Title: Zea mays ZEAMMB73_Zm00001d019283 (Calreticulin) [A0A1D6HWM0]

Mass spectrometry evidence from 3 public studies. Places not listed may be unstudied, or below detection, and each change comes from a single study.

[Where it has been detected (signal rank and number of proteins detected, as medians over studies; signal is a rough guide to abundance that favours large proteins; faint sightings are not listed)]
leaf (Zea mays with Bipolaris maydis)  #340 of 680 (1 study)
root (Zea mays with Herbaspirillum seropedicae)  #460 of 1000 (1 study)
root  #1400 of 2200 (1 study)